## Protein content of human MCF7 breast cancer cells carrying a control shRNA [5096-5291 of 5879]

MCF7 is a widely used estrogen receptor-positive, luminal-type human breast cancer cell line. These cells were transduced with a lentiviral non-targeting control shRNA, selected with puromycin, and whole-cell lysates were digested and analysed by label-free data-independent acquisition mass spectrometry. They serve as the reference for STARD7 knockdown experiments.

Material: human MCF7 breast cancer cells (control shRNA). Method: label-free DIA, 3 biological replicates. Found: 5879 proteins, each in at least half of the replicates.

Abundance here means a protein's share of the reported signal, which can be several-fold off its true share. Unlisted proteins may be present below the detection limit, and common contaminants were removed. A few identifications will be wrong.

5096. CCNH (Cyclin-H) [P51946]	6 ppm, seen in 2 of 3
5097. EPHA1 (Ephrin type-A receptor 1) [P21709]	6 ppm
5098. CDIPT (CDP-diacylglycerol--inositol 3-phosphatidyltransferase) [O14735]	6 ppm, seen in 2 of 3
5099. TNFRSF10A (Tumor necrosis factor receptor superfamily member 10A) [O00220]	5.9 ppm
5100. NAA40 (N-alpha-acetyltransferase 40) [Q86UY6]	5.9 ppm
5101. FRMD6 (FERM domain-containing protein 6) [Q96NE9]	5.9 ppm
5102. PCDHB2 (Protocadherin beta-2) [Q9Y5E7]	5.9 ppm
5103. PYROXD2 (Pyridine nucleotide-disulfide oxidoreductase domain-containing protein 2) [Q8N2H3]	5.9 ppm
5104. VAMP2 (Vesicle-associated membrane protein 2) [P63027]	5.9 ppm
5105. SRCIN1 (SRC kinase signaling inhibitor 1) [Q9C0H9]	5.9 ppm
5106. FKRP (Ribitol 5-phosphate transferase FKRP) [Q9H9S5]	5.9 ppm
5107. PTPRJ (Receptor-type tyrosine-protein phosphatase eta) [Q12913]	5.9 ppm
5108. DNAJB2 (DnaJ homolog subfamily B member 2) [P25686]	5.8 ppm
5109. CDC37L1 (Hsp90 co-chaperone Cdc37-like 1) [Q7L3B6]	5.8 ppm
5110. COX8A (Cytochrome c oxidase subunit 8A, mitochondrial) [P10176]	5.8 ppm
5111. PACSIN1 (Protein kinase C and casein kinase substrate in neurons protein 1) [Q9BY11]	5.8 ppm
5112. AP4M1 (AP-4 complex subunit mu-1) [O00189]	5.8 ppm
5113. ZNF354A (Zinc finger protein 354A) [O60765]	5.8 ppm
5114. MAP2 (Microtubule-associated protein 2) [P11137]	5.8 ppm
5115. ZNF280D (Zinc finger protein 280D) [Q6N043]	5.8 ppm
5116. KDM6A (Lysine-specific demethylase 6A) [O15550]	5.8 ppm
5117. PPM1H (Protein phosphatase 1H) [Q9ULR3]	5.8 ppm
5118. SSH3 (Protein phosphatase Slingshot homolog 3) [Q8TE77]	5.8 ppm
5119. PBX2 (Pre-B-cell leukemia transcription factor 2) [P40425]	5.8 ppm
5120. RBKS (Ribokinase) [Q9H477]	5.8 ppm
5121. PPP2R1B (Serine/threonine-protein phosphatase 2A 65 kDa regulatory subunit A beta isoform) [P30154]	5.8 ppm
5122. TWSG1 (Twisted gastrulation protein homolog 1) [Q9GZX9]	5.8 ppm
5123. ZBTB5 (Zinc finger and BTB domain-containing protein 5) [O15062]	5.8 ppm
5124. COQ8A (Atypical kinase COQ8A, mitochondrial) [Q8NI60]	5.8 ppm
5125. SKIC2 (Superkiller complex protein 2) [Q15477]	5.7 ppm
5126. GPAT4 (Glycerol-3-phosphate acyltransferase 4) [Q86UL3]	5.7 ppm
5127. ATAD3B (ATPase family AAA domain-containing protein 3B) [Q5T9A4]	5.7 ppm
5128. MBTPS2 (Membrane-bound transcription factor site-2 protease) [O43462]	5.7 ppm
5129. BCL3 (B-cell lymphoma 3 protein) [P20749]	5.7 ppm
5130. HEATR5B (HEAT repeat-containing protein 5B) [Q9P2D3]	5.7 ppm
5131. IPO9 (Importin-9) [Q96P70]	5.7 ppm
5132. RYBP (RING1 and YY1-binding protein) [Q8N488]	5.7 ppm
5133. ZC3HC1 (Zinc finger C3HC-type protein 1) [Q86WB0]	5.7 ppm
5134. NUP42 (Nucleoporin NUP42) [O15504]	5.7 ppm
5135. DHRS2 (Dehydrogenase/reductase SDR family member 2, mitochondrial) [Q13268]	5.7 ppm
5136. H2BC18 (Histone H2B type 2-F) [Q5QNW6]	5.7 ppm
5137. SKA3 (Spindle and kinetochore-associated protein 3) [Q8IX90]	5.7 ppm
5138. IMUP (Immortalization up-regulated protein) [Q9GZP8]	5.7 ppm
5139. PREP (Prolyl endopeptidase) [P48147]	5.7 ppm
5140. GPX4 (Phospholipid hydroperoxide glutathione peroxidase GPX4) [P36969]	5.7 ppm
5141. TTC9 (Tetratricopeptide repeat protein 9A) [Q92623]	5.7 ppm
5142. MLST8 (Target of rapamycin complex subunit LST8) [Q9BVC4]	5.6 ppm
5143. MPI (Mannose-6-phosphate isomerase) [P34949]	5.6 ppm
5144. EXT2 (Exostosin-2) [Q93063]	5.6 ppm
5145. CLGN (Calmegin) [O14967]	5.6 ppm, seen in 2 of 3
5146. CDCA7L (Cell division cycle-associated 7-like protein) [Q96GN5]	5.6 ppm
5147. LIMD1 (LIM domain-containing protein 1) [Q9UGP4]	5.6 ppm
5148. BECN1 (Beclin-1) [Q14457]	5.6 ppm
5149. GOLIM4 (Golgi integral membrane protein 4) [O00461]	5.6 ppm
5150. SYNGR3 (Synaptogyrin-3) [O43761]	5.6 ppm, seen in 2 of 3
5151. FBXL19 (F-box/LRR-repeat protein 19) [Q6PCT2]	5.6 ppm
5152. EED (Polycomb protein EED) [O75530]	5.6 ppm
5153. PINX1 (PIN2/TERF1-interacting telomerase inhibitor 1) [Q96BK5]	5.6 ppm
5154. MYL6B (Myosin light chain 6B) [P14649]	5.6 ppm
5155. YEATS2 (YEATS domain-containing protein 2) [Q9ULM3]	5.6 ppm
5156. RAP1GDS1 (Rap1 GTPase-GDP dissociation stimulator 1) [P52306]	5.6 ppm
5157. USP33 (Ubiquitin carboxyl-terminal hydrolase 33) [Q8TEY7]	5.6 ppm
5158. BASP1 (Brain acid soluble protein 1) [P80723]	5.6 ppm
5159. BAG4 (BAG family molecular chaperone regulator 4) [O95429]	5.5 ppm
5160. ENOSF1 (Mitochondrial enolase superfamily member 1) [Q7L5Y1]	5.5 ppm, seen in 2 of 3
5161. INO80C (INO80 complex subunit C) [Q6PI98]	5.5 ppm
5162. KHDC4 (KH homology domain-containing protein 4) [Q7Z7F0]	5.5 ppm
5163. GPR89A/GPR89B (Golgi pH regulator A) [B7ZAQ6]	5.5 ppm
5164. DEGS1 (Sphingolipid delta(4)-desaturase DES1) [O15121]	5.5 ppm
5165. GSK3A (Glycogen synthase kinase-3 alpha) [P49840]	5.5 ppm
5166. TYSND1 (Peroxisomal leader peptide-processing protease) [Q2T9J0]	5.5 ppm
5167. TMEM64 (Transmembrane protein 64) [Q6YI46]	5.5 ppm
5168. SEC61A1/SEC61A2 (Protein transport protein Sec61 subunit alpha isoform 1) [P61619]	5.5 ppm
5169. ZNF462 (Zinc finger protein 462) [Q96JM2]	5.4 ppm
5170. POLR3C (DNA-directed RNA polymerase III subunit RPC3) [Q9BUI4]	5.4 ppm
5171. ZNF564 (Zinc finger protein 564) [Q8TBZ8]	5.4 ppm
5172. MBLAC2 (Acyl-coenzyme A thioesterase MBLAC2) [Q68D91]	5.4 ppm
5173. ELP3 (Elongator complex protein 3) [Q9H9T3]	5.4 ppm
5174. ANAPC10 (Anaphase-promoting complex subunit 10) [Q9UM13]	5.4 ppm
5175. BCL10 (B-cell lymphoma/leukemia 10) [O95999]	5.4 ppm
5176. HDHD2 (Haloacid dehalogenase-like hydrolase domain-containing protein 2) [Q9H0R4]	5.4 ppm
5177. SMARCAL1 (SWI/SNF-related matrix-associated actin-dependent regulator of chromatin subfamily A-like protein 1) [Q9NZC9]	5.4 ppm
5178. TTC19 (Tetratricopeptide repeat protein 19, mitochondrial) [Q6DKK2]	5.4 ppm
5179. HMGN2 (Non-histone chromosomal protein HMG-17) [P05204]	5.4 ppm
5180. PIGK (GPI-anchor transamidase) [Q92643]	5.4 ppm
5181. PIP4P1 (Type 1 phosphatidylinositol 4,5-bisphosphate 4-phosphatase) [Q86T03]	5.4 ppm
5182. SNAPC4 (snRNA-activating protein complex subunit 4) [Q5SXM2]	5.4 ppm
5183. GDAP2 (Ganglioside-induced differentiation-associated protein 2) [Q9NXN4]	5.4 ppm
5184. THBD (Thrombomodulin) [P07204]	5.4 ppm
5185. TMEM245 (Transmembrane protein 245) [Q9H330]	5.4 ppm
5186. TUBGCP2 (Gamma-tubulin complex component 2) [Q9BSJ2]	5.4 ppm
5187. DCAF16 (DDB1- and CUL4-associated factor 16) [Q9NXF7]	5.4 ppm
5188. MAN2B2 (Epididymis-specific alpha-mannosidase) [Q9Y2E5]	5.4 ppm
5189. NUDT14 (Uridine diphosphate glucose pyrophosphatase NUDT14) [O95848]	5.4 ppm
5190. RTN4 (Reticulon-4) [Q9NQC3]	5.4 ppm
5191. ING4 (Inhibitor of growth protein 4) [Q9UNL4]	5.4 ppm
5192. AEBP2 (Zinc finger protein AEBP2) [Q6ZN18]	5.3 ppm
5193. GORAB (RAB6-interacting golgin) [Q5T7V8]	5.3 ppm
5194. F10 (Coagulation factor X) [P00742]	5.3 ppm
5195. FUCA2 (Plasma alpha-L-fucosidase) [Q9BTY2]	5.3 ppm
5196. PPP3CB (Serine/threonine-protein phosphatase 2B catalytic subunit beta isoform) [P16298]	5.3 ppm
5197. PPP2R5C (Serine/threonine-protein phosphatase 2A 56 kDa regulatory subunit gamma isoform) [Q13362]	5.3 ppm
5198. MAPK8 (Mitogen-activated protein kinase 8) [P45983]	5.3 ppm
5199. GIGYF1 (GRB10-interacting GYF protein 1) [O75420]	5.3 ppm
5200. AREG (Amphiregulin) [P15514]	5.3 ppm
5201. PCNT (Pericentrin) [O95613]	5.3 ppm
5202. PPP1R16A (Protein phosphatase 1 regulatory subunit 16A) [Q96I34]	5.3 ppm
5203. RNF31 (E3 ubiquitin-protein ligase RNF31) [Q96EP0]	5.3 ppm
5204. RUNX2 (Runt-related transcription factor 2) [Q13950]	5.3 ppm
5205. ALDH3B1 (Aldehyde dehydrogenase family 3 member B1) [P43353]	5.3 ppm, seen in 2 of 3
5206. GXYLT1 (Glucoside xylosyltransferase 1) [Q4G148]	5.3 ppm
5207. TRAPPC10 (Trafficking protein particle complex subunit 10) [P48553]	5.2 ppm
5208. LRCH3 (DISP complex protein LRCH3) [Q96II8]	5.2 ppm
5209. RUNDC1 (RUN domain-containing protein 1) [Q96C34]	5.2 ppm
5210. BRPF3 (Bromodomain and PHD finger-containing protein 3) [Q9ULD4]	5.2 ppm
5211. TRIM36 (E3 ubiquitin-protein ligase TRIM36) [Q9NQ86]	5.2 ppm
5212. POLR3GL (DNA-directed RNA polymerase III subunit RPC7-like) [Q9BT43]	5.2 ppm
5213. PDCD7 (Programmed cell death protein 7) [Q8N8D1]	5.2 ppm
5214. EML2 (Echinoderm microtubule-associated protein-like 2) [O95834]	5.2 ppm
5215. PCIF1 (mRNA (2'-O-methyladenosine-N(6)-)-methyltransferase) [Q9H4Z3]	5.2 ppm
5216. BIN3 (Bridging integrator 3) [Q9NQY0]	5.2 ppm
5217. RGS12 (Regulator of G-protein signaling 12) [O14924]	5.2 ppm
5218. ZFP62 (Zinc finger protein 62 homolog) [Q8NB50]	5.2 ppm
5219. CSNK1G1 (Casein kinase I isoform gamma-1) [Q9HCP0]	5.2 ppm
5220. DUOX1 (Dual oxidase 1) [Q9NRD9]	5.2 ppm
5221. SOS1 (Son of sevenless homolog 1) [Q07889]	5.1 ppm, seen in 2 of 3
5222. LIAS (Lipoyl synthase, mitochondrial) [O43766]	5.1 ppm
5223. FCHO2 (F-BAR domain only protein 2) [Q0JRZ9]	5.1 ppm
5224. TPRKB (EKC/KEOPS complex subunit TPRKB) [Q9Y3C4]	5.1 ppm
5225. CACTIN (Splicing factor Cactin) [Q8WUQ7]	5.1 ppm
5226. STIM1 (Stromal interaction molecule 1) [Q13586]	5.1 ppm
5227. PTPN9 (Tyrosine-protein phosphatase non-receptor type 9) [P43378]	5.1 ppm
5228. METTL2B (tRNA N(3)-cytidine methyltransferase METTL2B) [Q6P1Q9]	5.1 ppm
5229. ZFC3H1 (Zinc finger C3H1 domain-containing protein) [O60293]	5.1 ppm
5230. QNG1 (Queuosine 5'-phosphate N-glycosylase/hydrolase) [Q5T6V5]	5.1 ppm
5231. INTS7 (Integrator complex subunit 7) [Q9NVH2]	5.1 ppm
5232. IGFBP2 (Insulin-like growth factor-binding protein 2) [P18065]	5.1 ppm
5233. PROCR (Endothelial protein C receptor) [Q9UNN8]	5.1 ppm
5234. DHRSX (Polyprenol dehydrogenase) [Q8N5I4]	5.1 ppm
5235. NF1 (Neurofibromin) [P21359]	5.1 ppm
5236. TMA7 (Translation machinery-associated protein 7) [Q9Y2S6]	5 ppm
5237. VIM (Vimentin) [P08670]	5 ppm
5238. TSC2 (Tuberin) [P49815]	5 ppm
5239. DCLK1 (Serine/threonine-protein kinase DCLK1) [O15075]	5 ppm
5240. CDC26 (Anaphase-promoting complex subunit CDC26) [Q8NHZ8]	5 ppm
5241. SIPA1L2 (Signal-induced proliferation-associated 1-like protein 2) [Q9P2F8]	5 ppm
5242. FNIP1 (Folliculin-interacting protein 1) [Q8TF40]	5 ppm
5243. KAT14 (Cysteine-rich protein 2-binding protein) [Q9H8E8]	5 ppm
5244. PPDPF (Pancreatic progenitor cell differentiation and proliferation factor) [Q9H3Y8]	5 ppm
5245. SP1 (Transcription factor Sp1) [P08047]	5 ppm
5246. CCZ1B/CCZ1 (Vacuolar fusion protein CCZ1 homolog B) [P86790]	5 ppm
5247. LIPT2 (Octanoyl-[acyl-carrier-protein]:protein N-octanoyltransferase LIPT2, mitochondrial) [A6NK58]	5 ppm
5248. ZC2HC1A (Zinc finger C2HC domain-containing protein 1A) [Q96GY0]	5 ppm
5249. BRI3BP (BRI3-binding protein) [Q8WY22]	5 ppm
5250. RIN1 (Ras and Rab interactor 1) [Q13671]	5 ppm
5251. SPCS1 (Signal peptidase complex subunit 1) [A0A5F9YFS9]	5 ppm, seen in 2 of 3
5252. RNF214 (RING finger protein 214) [Q8ND24]	5 ppm
5253. KIF20B (Kinesin-like protein KIF20B) [Q96Q89]	4.9 ppm
5254. ARHGEF26 (Rho guanine nucleotide exchange factor 26) [Q96DR7]	4.9 ppm
5255. SHKBP1 (SH3KBP1-binding protein 1) [Q8TBC3]	4.9 ppm
5256. CENATAC (Centrosomal AT-AC splicing factor) [Q86UT8]	4.9 ppm
5257. PRDM15 (PR domain zinc finger protein 15) [P57071]	4.9 ppm
5258. ABCA6 (ATP-binding cassette sub-family A member 6) [Q8N139]	4.9 ppm, seen in 2 of 3
5259. MAP3K7 (Mitogen-activated protein kinase kinase kinase 7) [O43318]	4.9 ppm
5260. FRS2 (Fibroblast growth factor receptor substrate 2) [Q8WU20]	4.9 ppm
5261. KATNA1 (Katanin p60 ATPase-containing subunit A1) [O75449]	4.9 ppm
5262. CYHR1 (Cysteine and histidine-rich protein 1) [Q6ZMK1]	4.9 ppm
5263. TYMS (Thymidylate synthase) [P04818]	4.9 ppm
5264. PPP1R3D (Protein phosphatase 1 regulatory subunit 3D) [O95685]	4.9 ppm
5265. SENP6 (Sentrin-specific protease 6) [Q9GZR1]	4.9 ppm
5266. DPCD (Protein DPCD) [Q9BVM2]	4.9 ppm
5267. PPP2CB (Serine/threonine-protein phosphatase 2A catalytic subunit beta isoform) [P62714]	4.9 ppm
5268. NUDCD3 (NudC domain-containing protein 3) [Q8IVD9]	4.9 ppm
5269. BRAP (BRCA1-associated protein) [Q7Z569]	4.8 ppm
5270. OSTM1 (Osteopetrosis-associated transmembrane protein 1) [Q86WC4]	4.8 ppm
5271. FARP1 (FERM, ARHGEF and pleckstrin domain-containing protein 1) [Q9Y4F1]	4.8 ppm
5272. ATRN (Attractin) [O75882]	4.8 ppm
5273. TMC7 (Transmembrane channel-like protein 7) [Q7Z402]	4.8 ppm, seen in 2 of 3
5274. ACADS (Short-chain specific acyl-CoA dehydrogenase, mitochondrial) [P16219]	4.8 ppm
5275. CCDC50 (Coiled-coil domain-containing protein 50) [Q8IVM0]	4.8 ppm
5276. DHX34 (Probable ATP-dependent RNA helicase DHX34) [Q14147]	4.8 ppm
5277. TMEM126B (Complex I assembly factor TMEM126B, mitochondrial) [Q8IUX1]	4.8 ppm
5278. TBL1Y (F-box-like/WD repeat-containing protein TBL1Y) [Q9BQ87]	4.8 ppm
5279. FAH (Fumarylacetoacetase) [P16930]	4.8 ppm
5280. BLTP2 (Bridge-like lipid transfer protein family member 2) [Q14667]	4.8 ppm
5281. LRFN4 (Leucine-rich repeat and fibronectin type-III domain-containing protein 4) [Q6PJG9]	4.8 ppm
5282. LENG8 (Leukocyte receptor cluster member 8) [Q96PV6]	4.8 ppm
5283. BICRA (BRD4-interacting chromatin-remodeling complex-associated protein) [Q9NZM4]	4.8 ppm
5284. TXN2 (Thioredoxin, mitochondrial) [Q99757]	4.8 ppm
5285. RABGGTB (Geranylgeranyl transferase type-2 subunit beta) [P53611]	4.8 ppm
5286. ECD (Protein ecdysoneless homolog) [O95905]	4.8 ppm
5287. HMGN5 (High mobility group nucleosome-binding domain-containing protein 5) [P82970]	4.8 ppm
5288. HJURP (Holliday junction recognition protein) [Q8NCD3]	4.8 ppm
5289. CD63 (CD63 antigen) [P08962]	4.8 ppm
5290. CDCA4 (Cell division cycle-associated protein 4) [Q9BXL8]	4.8 ppm, seen in 2 of 3
5291. ZNF428 (Zinc finger protein 428) [Q96B54]	4.8 ppm